BT_1630 – SusD homolog, Bacteroides thetaiotaomicron

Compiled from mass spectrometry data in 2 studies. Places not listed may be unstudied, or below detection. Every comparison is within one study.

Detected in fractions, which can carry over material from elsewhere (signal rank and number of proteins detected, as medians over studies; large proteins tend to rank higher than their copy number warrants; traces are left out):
  cultured cells, outer membrane vesicles — no. 210 of 760 (1 study)

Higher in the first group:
  egg-white protein vs glucose as sole carbon source [Bacteroides thetaiotaomicron VPI-5482 cultures in minimal medium]: quantified only in Egg white (n=3)
  mucin vs glucose as sole carbon source [Bacteroides thetaiotaomicron VPI-5482 cultures in minimal medium]: quantified only in Mucin (n=3)
  egg-white protein vs yeast protein as sole carbon source [Bacteroides thetaiotaomicron VPI-5482 cultures in minimal medium]: quantified only in Egg white (n=4)

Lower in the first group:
  glucose-6-phosphate dehydrogenase (BT1221) deletion vs wild type [outer membrane vesicles from cultures of Bacteroides thetaiotaomicron VPI-5482]: 1.5× (n=5)